# Rho GDP-dissociation inhibitor 3 (EOG090X0EJY), Daphnia magna

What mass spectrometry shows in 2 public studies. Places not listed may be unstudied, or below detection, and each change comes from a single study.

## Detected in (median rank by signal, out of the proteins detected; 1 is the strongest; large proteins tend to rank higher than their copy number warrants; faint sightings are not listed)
- gut [#420 of 5000 (1 study)]
- whole body [#820 of 4400 (1 study)]
- whole organism [#650 of 2300 (1 study)]